== Canis lupus UPF1 RNA helicase and ATPase (UPF1) [E2RL81] ==

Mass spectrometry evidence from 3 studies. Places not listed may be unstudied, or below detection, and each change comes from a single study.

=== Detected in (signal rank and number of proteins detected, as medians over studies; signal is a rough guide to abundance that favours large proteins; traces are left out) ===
- mammary tumor [rank 480 of 2000 (1 study)]
- endothelial colony-forming cells [rank 1900 of 7200 (1 study)]

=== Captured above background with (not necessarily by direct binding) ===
- OSBP-TurboID vs wild-type cells without TurboID [streptavidin pull-downs from canine MDCK cells stably expressing OSBP-TurboID-HA vs streptavidin pull-downs from wild-type canine MDCK cells without TurboID]: quantified only in DMSO (n=3)